Title: UDP-glucuronosyltransferase (LOC100623255) in Sus scrofa [I3LBU0]

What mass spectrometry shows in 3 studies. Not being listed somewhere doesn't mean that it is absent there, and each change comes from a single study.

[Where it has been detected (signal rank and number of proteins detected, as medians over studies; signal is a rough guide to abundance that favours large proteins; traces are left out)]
duodenum  #960 of 3500 (1 study)
liver  #1100 of 3700 (2 studies, 340 to 1900)
stomach pylorus  #1800 of 3000 (1 study)